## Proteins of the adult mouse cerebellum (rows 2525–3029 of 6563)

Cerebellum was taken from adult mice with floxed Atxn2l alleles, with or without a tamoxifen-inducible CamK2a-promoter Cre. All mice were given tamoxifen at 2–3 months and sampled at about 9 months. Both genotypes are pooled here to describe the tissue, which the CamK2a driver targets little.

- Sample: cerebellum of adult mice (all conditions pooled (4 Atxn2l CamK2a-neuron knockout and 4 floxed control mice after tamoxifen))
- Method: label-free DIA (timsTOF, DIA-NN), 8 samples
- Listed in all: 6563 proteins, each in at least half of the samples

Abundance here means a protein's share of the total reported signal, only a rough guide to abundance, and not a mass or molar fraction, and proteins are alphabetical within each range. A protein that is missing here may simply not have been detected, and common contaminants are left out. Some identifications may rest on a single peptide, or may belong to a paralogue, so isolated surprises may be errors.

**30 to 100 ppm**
- ABCB1
- ABCB6
- ABI2
- ACSL3
- ACYP2
- ADAM10
- ADARB1
- ADCY1
- ADCY9
- ADGRB1
- ADGRB3
- ADI1
- AGFG1
- AGFG2
- AGO1
- AIDA
- AIMP1
- AJM1
- AKAP10
- AKR7A2
- ALDH1A2
- ALKBH5
- ALPL
- ALS2
- AMER2
- ANKRD46
- ANXA3
- AP1S1
- AP3M2
- AP3S1
- APEH
- APRT
- AQP4
- ARFGEF3
- ARHGAP32
- ARHGEF11
- ARL5A
- ARL8A
- ARVCF
- ASAH1
- ASTN2
- ATAD3A
- ATG16L1
- ATG2B
- ATG5
- ATG7
- ATP13A1
- ATP1B3
- ATP2B4
- ATP6V1B1
- ATP9A
- ATRN
- BAG5
- BAZ1B
- BCKDHB
- BIRC6
- BORCS5
- BRCC3
- BZW1
- C1QB
- CAB39L
- CACNG8
- CAD
- CALCOCO1
- CAMKK1
- CAMSAP1
- CAMSAP3
- CAPN1
- CARS1
- CAVIN2
- CBLN3
- CCDC177, Coiled-coil domain-containing protein 177 from Ursus maritimus
- CCDC22
- CCDC85C
- CCM2
- CDC37L1
- CDH13
- CDKL5
- CDR2L
- CELF4
- CEPT1
- CFAP36
- CHGB
- CHID1
- CHL1
- CIT
- CLCN4
- CLMN
- CLPTM1
- CLSTN3
- CNN2
- CNRIP1
- COL6A3
- CPEB2
- CPEB3
- CSNK1D
- CTBP2
- CTCF
- CTPS1
- CTPS2
- CUX1
- CWC15
- DAAM2
- DCAF7
- DDX21
- DDX39A
- DDX50
- DGKI
- DIAPH1
- DIP2C
- DLGAP3
- DMAP1
- DMXL1
- DNAJC3
- DNAJC7
- DOCK3
- DPM1
- DRAP1
- DRG1
- DYNC2H1
- DYNLT1
- DYRK1A
- EDC3
- EDF1
- EIF1B
- EIF2B1
- EIF5B
- ELAVL4
- ELMO1
- EMC2
- ENPP2
- ENY2
- EPM2AIP1
- ERI3
- ERO1A
- ETNPPL
- EVL
- EXOC1
- EXOC3
- FAM171A1, Protein FAM171A1 isoform X2 from Camelus bactrianus
- FAM91A1
- FAT1
- FBXO3
- FERMT3
- FGF12
- FGFR1OP2
- FIBP
- FRMD8
- FSD1L
- FYTTD1
- GABRD
- GAP43
- GAR1
- GCDH
- GCN1
- GFM1
- GFPT1
- GFUS
- GGA3
- GGCT
- GK2
- GMDS
- GMPPA
- GMPPB
- GNA12
- GNAI3
- GOLGA3
- GOLGA7
- GOLM2
- GOPC
- GPC1
- GSDME
- GSPT1
- GTF2F2
- GUCY1A2
- GYG1
- GYS1
- HAPLN2
- HAS1
- HCCS
- HDAC2
- HECTD1
- HECTD4
- HEXB
- HPCAL4
- HSD17B8
- HSDL1
- HTRA2
- HYCC2
- IGFBP5
- IRF2BPL
- ISCA1
- ITCH
- ITGB5
- ITGB8
- ITIH2
- JAK1
- KATNB1
- KBTBD11
- KCND3
- KCTD8
- KHDRBS3
- KIAA1217, KIAA1217 from Monodon monoceros
- KIAA1549L, UPF0606 protein KIAA1549L homolog isoform X2 from Odocoileus virginianus
- KIF5A
- KIFBP
- KNG1
- KRR1
- LAMA2
- LAMB2
- LAMTOR1
- LARP1
- LARP7
- LEMD3
- LEO1
- LHPP
- LIN7B
- LMAN1
- LPP
- LRRC47
- LRRFIP2
- LSM14B
- LSM8
- LZTFL1
- MAEA
- MAP1S
- MAP4K3
- MARCHF5
- MARS1
- MCFD2
- MEA1
- MED28
- MEMO1
- METAP1
- MFAP1
- MIGA2
- MIPEP
- MLST8
- MPC1
- MPP7
- MRPL39
- MRPL48
- MRPS25
- MSRB2
- MTDH
- MTMR10
- MTMR7
- MTOR
- MTREX
- MTSS2
- MTUS2
- MYL9
- NAGA
- NAMPT
- NCOA2
- NDEL1
- NEBL
- NELFB
- NEXN
- NF2
- NFIC
- NFIX
- NHSL2
- NIBAN2
- NIT1
- NKIRAS2
- NLGN2
- NOL3
- NOSIP
- NQO1
- NQO2
- NRAS
- NRF1
- NRIP2
- NSG1
- NSUN2
- NT5M
- NUDT5
- NUDT9
- NUFIP2
- NUMB
- NUP153
- NUP210
- NUP214
- NUP58
- NUP98
- OCIAD1
- OGFRL1
- OPCML
- OS9
- P4HA1
- PAG1
- PAK3
- PALM
- PAPSS1
- PBRM1
- PCNA
- PDLIM5
- PDPR
- PDS5A
- PELO
- PENK
- PEX14
- PEX5
- PGBD5
- PGM2
- PHLDB1
- PIGK
- PIGT
- PIK3R1
- PIKFYVE
- PIP4P1
- PISD
- PITPNM3
- PLBD2
- PLCD3
- PLCG1
- PLCL2
- PLS1
- PLXNA1
- PLXNA4
- PMM1
- PMPCB
- PNPO
- POLB
- POLR2F
- POLR2G
- POLR2L
- PPIL4
- PPM1F
- PPM1L
- PPP1R14B
- PPP1R1A
- PPP1R21
- PPP1R8
- PPP2R5B
- PRKAA1
- PRORSD1P
- PRPF38B
- PRRC2A
- PRRC2C
- PSMD5
- PTBP1
- PTEN
- PTGR3
- PTPRD
- PTPRN2
- PUM1
- PUM2
- QRICH1
- RAB39B
- RAB3B
- RAB3GAP2
- RAB4B
- RAC3
- RANBP2
- RANBP9
- RAP2B
- RASA1
- RBBP6
- RBBP7
- RBBP9
- RBM10
- RBM12
- RBM17
- RBM22
- RBM26
- RBM4B
- RELCH
- REPS1
- RGS7BP
- RIMS4
- RIT2
- RNF114
- RNF13
- RNF40
- RNF7
- RNPEP
- ROCK1
- RPS6KA3
- RPTOR
- RTN4
- RUNDC3A
- RWDD1
- SAFB2
- SCG3
- SCN2B
- SCOC
- SCYL1
- SDHAF4
- SEC63
- SEH1L
- SEPHS1
- SERPINB6
- SF3B4
- SHISA6
- SHROOM2
- SIPA1L1
- SLC25A20
- SLC25A27
- SLC38A1
- SLC39A6
- SLC9A3
- SLU7
- SMAD2
- SMAD4
- SMG7
- SNF8
- SNRK
- SNRPA1
- SNRPB2
- SNX18
- SNX30
- SNX9
- SORBS2
- SP4
- SPECC1
- SPOCK1
- SPON1
- SPRYD4
- SQOR
- SRC
- SRPRA
- SRSF6
- STAG1
- STK38L
- STOM
- STXBP5
- STXBP6
- SUPT6H
- SVOP
- SYN3
- TAF15
- TANC1
- TBCK
- TCF4
- TFRC
- THNSL1
- THOC3
- THUMPD1
- TJP3
- TMCC2
- TMED8
- TMEM178A, Transmembrane protein 178A from Apteryx mantelli
- TMEM9B
- TMOD3
- TMUB1
- TNPO3
- TOP2A
- TP53I11
- TPMT
- TRA2A
- TRAPPC10
- TRAPPC12
- TRAPPC6B
- TRAPPC8
- TRAPPC9
- TRIM67
- TSC22D3
- TSG101
- TSN
- TSPAN5
- TTBK1
- TTC39C
- TXNDC5
- UBE4B
- UBL4A
- UBLCP1
- UBR1
- UBTD2
- UBXN1
- UBXN7
- UCHL5
- UNK
- UPF2
- UPF3B
- UPRT
- UQCR11
- USP4
- UTRN
- UVRAG
- VAMP8
- VMP1
- VPS11
- VPS13A
- VPS28
- VPS33B
- VPS37B
- VPS41
- VPS53
- WDFY3
- WDR20
- WDR26
- WTAP
- WWP1
- XRN2
- YAP1
- YES1
- ZDHHC17
- ZFYVE1
- ZIC2
- ZMPSTE24
- ZMYM4
- ZNF326
- ZNF385B, Zinc finger protein 385B isoform X9 from Pogona vitticeps